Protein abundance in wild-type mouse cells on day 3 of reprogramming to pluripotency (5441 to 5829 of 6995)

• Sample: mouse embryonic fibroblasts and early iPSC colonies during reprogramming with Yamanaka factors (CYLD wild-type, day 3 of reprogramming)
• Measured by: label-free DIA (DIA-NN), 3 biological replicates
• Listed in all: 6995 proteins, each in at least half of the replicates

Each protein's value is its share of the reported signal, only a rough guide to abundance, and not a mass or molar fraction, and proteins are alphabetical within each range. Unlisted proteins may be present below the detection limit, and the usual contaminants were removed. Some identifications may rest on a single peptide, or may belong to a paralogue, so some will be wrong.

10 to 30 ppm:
gene,name
5430403G16Rik,Zinc finger protein 951
Abcb8,Mitochondrial potassium channel ATP-binding subunit
Actr5,Actin-related protein 5
Adgrv1/Ppl,Adhesion G-protein coupled receptor V1
Afg2b,ATPase family gene 2 protein homolog B
Ahdc1,Transcription factor Gibbin
Ajuba,LIM domain-containing protein ajuba
Aldh5a1,"Succinate-semialdehyde dehydrogenase, mitochondrial"
Alpl,"Alkaline phosphatase, tissue-nonspecific isozyme"
Aplf,Aprataxin and PNK-like factor
Aplp2,Amyloid beta precursor like protein 2
Arhgap18,Rho GTPase-activating protein 18
Arhgef5,Rho guanine nucleotide exchange factor 5
Arl14ep,ARL14 effector protein
Arl2bp,ADP-ribosylation factor-like protein 2-binding protein
Arl6ip4,ADP-ribosylation factor-like protein 6-interacting protein 4
Asf1a,Histone chaperone ASF1A
Atad2b,"ATPase family, AAA domain-containing 2B"
Atg13,Autophagy-related protein 13
Atp6v0a2,V-type proton ATPase 116 kDa subunit a 2
Axl,Tyrosine-protein kinase receptor UFO
Bard1,BRCA1-associated RING domain protein 1
Baz2b,Bromodomain adjacent to zinc finger domain protein 2B
Bcl10,B-cell lymphoma/leukemia 10
Blvrb,Flavin reductase (NADPH)
Bst2,Bone marrow stromal antigen 2
Btnl6,Butyrophilin-like 6
Ccdc167,Coiled-coil domain-containing protein 167
Ccdc43,Coiled-coil domain-containing protein 43
Ccn1,CCN family member 1
Cdk5rap2,CDK5 regulatory subunit-associated protein 2
Cdk6,Cyclin-dependent kinase 6
Cept1,Choline/ethanolaminephosphotransferase 1
Chmp1b2,Charged multivesicular body protein 1B2
Chsy1,Chondroitin sulfate synthase 1
Cic,Protein capicua homolog
Clcn2,Chloride channel protein 2
Ctdspl2,CTD small phosphatase-like protein 2
Ddias,DNA damage-induced apoptosis suppressor protein
Dgcr8,Microprocessor complex subunit DGCR8
Dgke,Diacylglycerol kinase epsilon
Diaph3,Protein diaphanous homolog 3
Dpcd,Protein DPCD
Dsg2,Desmoglein-2
Dtl,Denticleless protein homolog
Dyrk1a,Dual specificity tyrosine-phosphorylation-regulated kinase 1A
Edil3,EGF-like repeat and discoidin I-like domain-containing protein 3
Fblim1,Filamin-binding LIM protein 1
Fbln1,Fibulin-1
Fig4,Polyphosphoinositide phosphatase
Fnbp1l,Formin-binding protein 1-like
Glrx,Glutaredoxin-1
Gnpda2,Glucosamine-6-phosphate deaminase 2
Golga7,Golgin subfamily A member 7
Gpam,"Glycerol-3-phosphate acyltransferase 1, mitochondrial"
Gpn3,GPN-loop GTPase 3
Grb14,Growth factor receptor-bound protein 14
Gsta2,Glutathione S-transferase A2
Gstcd,Glutathione S-transferase C-terminal domain-containing protein
Hspa12a,Heat shock 70 kDa protein 12A
Ice2,Little elongation complex subunit 2
Itfg1,T-cell immunomodulatory protein
Kif20b,Kinesin-like protein KIF20B
Klf3,Krueppel-like factor 3
Klf8,Krueppel-like factor 8
Krit1,Krev interaction trapped protein 1
Krt7,"Keratin, type II cytoskeletal 7"
Lactb,"Serine beta-lactamase-like protein LACTB, mitochondrial"
Lama1,Laminin subunit alpha-1
Loxl3,Lysyl oxidase homolog 3
Lrrc8a,Volume-regulated anion channel subunit LRRC8A
Lrrc8c,Volume-regulated anion channel subunit LRRC8C
Mad2l1bp,MAD2L1-binding protein
Maged2,MAGE family member D2
Mapk7,Mitogen-activated protein kinase 7
Mapk9,Mitogen-activated protein kinase 9
Marveld1,MARVEL domain-containing protein 1
Mcc,Mutated in colorectal cancers
Mcrip2,MAPK regulated corepressor interacting protein 2
Med4,Mediator of RNA polymerase II transcription subunit 4
Mettl17,"Ribosome assembly protein METTL17, mitochondrial"
Mfn1,Mitofusin-1
Mgrn1,E3 ubiquitin-protein ligase MGRN1
Mical2,[F-actin]-monooxygenase MICAL2
Mtco1,Cytochrome c oxidase subunit 1
Mtfr1,Mitochondrial fission regulator 1
Nexn,Nexilin
Nfat5,Nuclear factor of activated T-cells 5
Nfia,Nuclear factor 1 A-type
Nfrkb,Nuclear factor related to kappa-B-binding protein
Ngrn,Neugrin
Noct,Nocturnin
Nr2c1,Nuclear receptor subfamily 2 group C member 1
Nynrin,Protein NYNRIN
Ormdl3,ORM1-like protein 3
Osbpl3,Oxysterol-binding protein-related protein 3
P4ha3,Prolyl 4-hydroxylase subunit alpha-3
Pank2,"Pantothenate kinase 2, mitochondrial"
Papolg,Poly(A) polymerase gamma
Pdcd6,Programmed cell death protein 6
Pde4d,"3',5'-cyclic-AMP phosphodiesterase 4D"
Pear1,Platelet endothelial aggregation receptor 1
Pex26,Peroxisome assembly protein 26
Phf2,Lysine-specific demethylase PHF2
Pigq,Phosphatidylinositol N-acetylglucosaminyltransferase subunit Q
Pkp4,Plakophilin-4
Pla2g15,Lysosomal phospholipase A and acyltransferase
Pla2g6,85/88 kDa calcium-independent phospholipase A2
Pld3,5'-3' exonuclease PLD3
Plek2,Pleckstrin-2
Pms2,Mismatch repair endonuclease PMS2
Polr1h,DNA-directed RNA polymerase I subunit RPA12
Prkd2,Serine/threonine-protein kinase D2
Prr14,Proline-rich protein 14
Ptcd2,"Pentatricopeptide repeat-containing protein 2, mitochondrial"
Ptdss2,Phosphatidylserine synthase 2
Ptprs,Receptor-type tyrosine-protein phosphatase S
Q9CR55,UPF0547 protein C16orf87 homolog
Rab32,Ras-related protein Rab-32
Rabl2,Rab-like protein 2A
Rasal2,RAS protein activator-like 2
Rassf8,Ras association domain-containing protein 8
Rbm38,RNA-binding protein 38
Rbpms,RNA-binding protein with multiple splicing
Reep1,Receptor expression-enhancing protein 1
Rfx1,MHC class II regulatory factor RFX1
Rhob,Rho-related GTP-binding protein RhoB
Rilpl1,RILP-like protein 1
Rnf4,E3 ubiquitin-protein ligase RNF4
Rnpc3,RNA-binding region-containing protein 3
Rtel1,Regulator of telomere elongation helicase 1
RTRAF,"RNA transcription, translation and transport factor protein"
Rufy1,RUN and FYVE domain-containing protein 1
Rufy2,RUN and FYVE domain-containing protein 2
Scrn3,Secernin-3
Sdf4,45 kDa calcium-binding protein
Selenon,Selenoprotein N
Serinc1,Serine incorporator 1
Sesn1,Sestrin-1
Shprh,E3 ubiquitin-protein ligase SHPRH
Sigmar1,Sigma non-opioid intracellular receptor 1
Simc1,SUMO-interacting motif-containing protein 1
Slc12a6/Slc12a4,Solute carrier family 12 member 6
Slc25a32,Solute carrier family 25 member 32
Slc35a1,CMP-sialic acid transporter
Smarcd3,SWI/SNF-related matrix-associated actin-dependent regulator of chromatin subfamily D member 3
Smyd3,Histone-lysine N-methyltransferase SMYD3
Sp2,Transcription factor Sp2
Spindoc,Spindlin interactor and repressor of chromatin-binding protein
Spns1,Protein spinster homolog 1
St7,Suppressor of tumorigenicity 7 protein
Stard7,"StAR-related lipid transfer protein 7, mitochondrial"
Sting1,Stimulator of interferon genes protein
Stom,Stomatin
Stx2,Syntaxin-2
Sufu,Suppressor of fused homolog
Tbcel,Tubulin-specific chaperone cofactor E-like protein
Tcf12,Transcription factor 12
Tcf7l2,Transcription factor 7-like 2
Terf2,Telomeric repeat-binding factor 2
Tfb1m,"Dimethyladenosine transferase 1, mitochondrial"
Thnsl1,Threonine synthase-like 1
Timm10,Mitochondrial import inner membrane translocase subunit Tim10
Timmdc1,"Complex I assembly factor TIMMDC1, mitochondrial"
Tmem120b,Transmembrane protein 120B
Tnrc6a,Trinucleotide repeat-containing gene 6A protein
Traf2,TNF receptor-associated factor 2
Traf6,TNF receptor-associated factor 6
Trim27,Zinc finger protein RFP
Tsc2,Tuberin
Tsr3,18S rRNA aminocarboxypropyltransferase
Ube2f,NEDD8-conjugating enzyme UBE2F
Ube2t,Ubiquitin-conjugating enzyme E2 T
Ubn2,Ubinuclein-2
Ubtd2,Ubiquitin domain-containing protein 2
Usf2,Upstream stimulatory factor 2
Vezt,Vezatin
Vps13c,Intermembrane lipid transfer protein VPS13C
Vps28,Vacuolar protein sorting-associated protein 28 homolog
Vps33b,Vacuolar protein sorting-associated protein 33B
Vps41,Vacuolar protein sorting-associated protein 41 homolog
Vps72,Vacuolar protein sorting-associated protein 72 homolog
Wdfy3,WD repeat and FYVE domain-containing protein 3
Wdr37,WD repeat-containing protein 37
Wdr44,WD repeat-containing protein 44
Wdr7,WD repeat-containing protein 7
Xylt1,Xylosyltransferase 1
Zdhhc13,Palmitoyltransferase ZDHHC13
Zfc3h1,"Zinc finger, C3H1-type-containing"
Zfp871,Zinc finger protein 871
Znf148,Zinc finger protein 148
Znf319,Zinc finger protein 319
Znf462,Zinc finger protein 462
Zscan26,Zinc finger and SCAN domain-containing protein 26
Zwilch,Protein zwilch homolog

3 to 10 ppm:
gene,protein_name
Abcc5,ATP-binding cassette sub-family C member 5
Acsl6,Long-chain-fatty-acid--CoA ligase 6
Acyp2,Acylphosphatase-2
Adarb1,Double-stranded RNA-specific editase 1
Adcy3,Adenylate cyclase type 3
Agl,Glycogen debranching enzyme
Akr1c14,3-alpha-hydroxysteroid dehydrogenase type 1
Amd2/Amd1,S-adenosylmethionine decarboxylase proenzyme 2
Ammecr1,Nuclear protein AMMECR1
Ankrd13b,Ankyrin repeat domain-containing protein 13B
Apobec3,DNA dC->dU-editing enzyme APOBEC-3
Arhgap21,Rho GTPase-activating protein 21
Arhgef25,Rho guanine nucleotide exchange factor 25
Arid3a,AT-rich interactive domain-containing protein 3A
Arl5b,ADP-ribosylation factor-like protein 5B
Atad5,ATPase family AAA domain-containing protein 5
Bace1,Beta-secretase 1
Bad,Bcl2-associated agonist of cell death
Bclaf3,BCLAF1 and THRAP3 family member 3
Bloc1s3,Biogenesis of lysosome-related organelles complex 1 subunit 3
Brd1,Bromodomain-containing protein 1
Brk1,Protein BRICK1
C3,Complement C3
Ccnk,Cyclin-K
Cdc42se2,CDC42 small effector protein 2
Cenpb,Major centromere autoantigen B
Cep128,Centrosomal protein of 128 kDa
Cep57,Centrosomal protein of 57 kDa
Chst12,Carbohydrate sulfotransferase 12
Clcn7,H(+)/Cl(-) exchange transporter 7
Cluap1,Clusterin-associated protein 1
Cmtm4,CKLF-like MARVEL transmembrane domain-containing protein 4
Cnot8,CCR4-NOT transcription complex subunit 8
Commd2,COMM domain-containing protein 2
Cop1,E3 ubiquitin-protein ligase COP1
Coq3,"Ubiquinone biosynthesis O-methyltransferase, mitochondrial"
Coro2b,Coronin-2B
Coro7,Coronin-7
Cpne8,Copine-8
Crybg1,Crystallin beta-gamma domain-containing 1
Csnk1e,Casein kinase I isoform epsilon
Csnk1g2/Csnk1g3,Casein kinase I isoform gamma-2
Ctnnal1,Alpha-catulin
Cyb5r4,Cytochrome b5 reductase 4
Cyp4f14,Leukotriene-B4 omega-hydroxylase 3
Dap,Death-associated protein 1
Decr2,"Peroxisomal 2,4-dienoyl-CoA reductase [(3E)-enoyl-CoA-producing]"
Diaph2,Protein diaphanous homolog 2
Dlc1,Rho GTPase-activating protein 7
Dlgap3,Disks large-associated protein 3
Dmtn,Dematin
Dmxl1,DmX-like protein 1
Dop1a,Protein DOP1A
Dph1,2-(3-amino-3-carboxypropyl)histidine synthase subunit 1
Eaf1,ELL-associated factor 1
Ebf3/Ebf1,Transcription factor COE3
Ect2,Protein ECT2
Efcab7,EF-hand calcium-binding domain-containing protein 7
Egln1,Egl nine homolog 1
Elf1,ETS-related transcription factor Elf-1
Endog,"Endonuclease G, mitochondrial"
Ergic2,Endoplasmic reticulum-Golgi intermediate compartment protein 2
Exoc6b,Exocyst complex component 6B
Fam177a1,Protein FAM177A1
Farp2,"FERM, ARHGEF and pleckstrin domain-containing protein 2"
Fbxo11,F-box only protein 11
Fbxo42,F-box only protein 42
Fosl2,Fos-related antigen 2
Gatb,"Glutamyl-tRNA(Gln) amidotransferase subunit B, mitochondrial"
Gbe1,"1,4-alpha-glucan-branching enzyme"
Gdpd1,Lysophospholipase D GDPD1
Gemin2,Gem-associated protein 2
Glmp,Glycosylated lysosomal membrane protein
Gna14,Guanine nucleotide-binding protein subunit alpha-14
Gstt1,Glutathione S-transferase theta-1
Helz2,3'-5' exoribonuclease HELZ2
Hmgn3,High mobility group nucleosome-binding domain-containing protein 3
Hpcal1,Hippocalcin-like protein 1
Ice1,Little elongation complex subunit 1
Insr,Insulin receptor
Jam3,Junctional adhesion molecule C
Jmjd7,Bifunctional peptidase and (3S)-lysyl hydroxylase Jmjd7
Kbtbd2,Kelch repeat and BTB domain-containing protein 2
Klc2/Klc4,Kinesin light chain 2
Klf13,Krueppel-like factor 13
Klhl26,Kelch-like protein 26
Lcp1/Pls3,Plastin-2
Lpl,Lipoprotein lipase
Lrp8,Low-density lipoprotein receptor-related protein 8
Lrrc15,Leucine-rich repeat-containing protein 15
Lsm2,U6 snRNA-associated Sm-like protein LSm2
Ltbp3,Latent-transforming growth factor beta-binding protein 3
Lzts2,Leucine zipper putative tumor suppressor 2
Madd,MAP kinase-activating death domain protein
Man1a1,"Mannosyl-oligosaccharide 1,2-alpha-mannosidase IA"
Marf1,Meiosis regulator and mRNA stability factor 1
Mark4,MAP/microtubule affinity-regulating kinase 4
Med22,Mediator of RNA polymerase II transcription subunit 22
Mef2a,Myocyte-specific enhancer factor 2A
Mideas,Mitotic deacetylase-associated SANT domain protein
Mif4gd,MIF4G domain-containing protein
Mob3a,MOB kinase activator 3A
Morc4,MORC family CW-type zinc finger protein 4
Mpdu1,Mannose-P-dolichol utilization defect 1 protein
Mrm2,"rRNA methyltransferase 2, mitochondrial"
Mtco2,Cytochrome c oxidase subunit 2
Mthfsd,Methenyltetrahydrofolate synthase domain-containing protein
Mtmr3,"Phosphatidylinositol-3,5-bisphosphate 3-phosphatase MTMR3"
Mto1,"5-taurinomethyluridine-[tRNA] synthase subunit MTO1, mitochondrial"
Ndfip1,NEDD4 family-interacting protein 1
Ndst1,Bifunctional heparan sulfate N-deacetylase/N-sulfotransferase 1
Nme6,Nucleoside diphosphate kinase 6
Nsmce2,E3 SUMO-protein ligase NSE2
Nsmce4a,Non-structural maintenance of chromosomes element 4
Nt5e,5'-nucleotidase
Nudt16l1,Tudor-interacting repair regulator protein
Oard1,ADP-ribose glycohydrolase OARD1
Palm,Paralemmin-1
Paxip1,PAX-interacting protein 1
Pcgf6,Polycomb group RING finger protein 6
Pcsk6,Proprotein convertase subtilisin/kexin type 6
Pdss2,All trans-polyprenyl-diphosphate synthase PDSS2
Pex13,Peroxisomal membrane protein PEX13
Pex6,Peroxisomal ATPase PEX6
Phf23,PHD finger protein 23
Phykpl,5-phosphohydroxy-L-lysine phospho-lyase
Plau,Urokinase-type plasminogen activator
Polk,DNA polymerase kappa
Pon3,Serum paraoxonase/lactonase 3
Ppox,Protoporphyrinogen oxidase
Ppp3cb,Serine/threonine-protein phosphatase 2B catalytic subunit beta isoform
Prss35,Inactive serine protease 35
Psen1,Presenilin-1
Q8VE95,UPF0598 protein C8orf82 homolog
Q91V76,Ester hydrolase C11orf54 homolog
Q91WD4,UPF0415 protein C7orf25 homolog
Q922M7,Ashwin
Q9CRC3,UPF0235 protein C15orf40 homolog
R3hdm4,R3H domain-containing protein 4
Rab24,Ras-related protein Rab-24
Rab3a,Ras-related protein Rab-3A
Ralgapa1,Ral GTPase-activating protein subunit alpha-1
Rbmx2,"RNA-binding motif protein, X-linked 2"
Recql,ATP-dependent DNA helicase Q1
Recql4,ATP-dependent DNA helicase Q4
Rell1,RELT-like protein 1
Ripk2,Receptor-interacting serine/threonine-protein kinase 2
Rnase4,Ribonuclease 4
Rnf181,E3 ubiquitin-protein ligase RNF181
Rp2,Protein XRP2
Rpgr,X-linked retinitis pigmentosa GTPase regulator
Rprd1a,Regulation of nuclear pre-mRNA domain-containing protein 1A
Sdcbp,Syntenin-1
Selenok,Selenoprotein K
Senp2,Sentrin-specific protease 2
Sft2d3,Vesicle transport protein SFT2C
Sgcd,Delta-sarcoglycan
Sh2b1,SH2B adapter protein 1
Sh2d4a,SH2 domain-containing protein 4A
Sin3b,Paired amphipathic helix protein Sin3b
Sirt7,NAD-dependent protein deacetylase sirtuin-7
Slc25a16,Solute carrier family 25 member 16
Slc33a1,Acetyl-coenzyme A transporter 1
Slc35d1,Nucleotide sugar transporter SLC35D1
Slc39a10,Zinc transporter ZIP10
Smarcal1,SWI/SNF-related matrix-associated actin-dependent regulator of chromatin subfamily A-like protein 1
Sorcs2,VPS10 domain-containing receptor SorCS2
Spcs1,Signal peptidase complex subunit 1
Srgap1,SLIT-ROBO Rho GTPase-activating protein 1
Ssh3,Protein phosphatase Slingshot homolog 3
Stat6,Signal transducer and transcription activator 6
Stx11,Syntaxin-11
Supt20h,Transcription factor SPT20 homolog
Syap1,Synapse-associated protein 1
Taf1,Transcription initiation factor TFIID subunit 1
Taf2,Transcription initiation factor TFIID subunit 2
Tbc1d10a,TBC1 domain family member 10A
Tbc1d22a,TBC1 domain family member 22A
Ticrr,Treslin
Tmem230,Transmembrane protein 230
Tmem9b,Transmembrane protein 9B
Tnk2,Activated CDC42 kinase 1
Ttc21b,Tetratricopeptide repeat protein 21B
Ttf1,Transcription termination factor 1
Usp25,Ubiquitin carboxyl-terminal hydrolase 25
Vps50,Syndetin
Wdr13,WD repeat-containing protein 13
Wipf1,WAS/WASL-interacting protein family member 1
Yeats2,YEATS domain-containing protein 2
Zfhx3,Zinc finger homeobox protein 3
Zfp41,Zinc finger protein 41
Zfp57,Zinc finger protein 57
Zfp617,Zfp617 protein
Znf574,Zinc finger protein 574